topB2, DNA topoisomerase 3 in Clostridioides difficile

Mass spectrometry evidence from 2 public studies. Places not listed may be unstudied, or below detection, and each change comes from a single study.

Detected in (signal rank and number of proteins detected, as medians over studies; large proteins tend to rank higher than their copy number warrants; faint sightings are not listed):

  spores  rank 380 of 1100 (1 study)
  cultured cells  rank 890 of 1900 (1 study)
  cultured cells (Clostridioides difficile with Agathobacter rectalis)  rank 960 of 1700 (1 study)